Escherichia coli yhfZ – Uncharacterized protein YhfZ

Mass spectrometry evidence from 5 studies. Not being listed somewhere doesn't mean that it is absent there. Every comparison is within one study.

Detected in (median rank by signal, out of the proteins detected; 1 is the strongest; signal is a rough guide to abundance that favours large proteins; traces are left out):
• cultured cells [no. 1300 of 2300 (4 studies, 860 to 1600)]
• cultured cells (Escherichia coli with Escherichia virus T7) [no. 1600 of 2700 (1 study)]

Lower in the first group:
• early stationary phase vs exponential phase [Escherichia coli K-12 DH5α cells grown in M9LB medium]: 1.5x (n=3)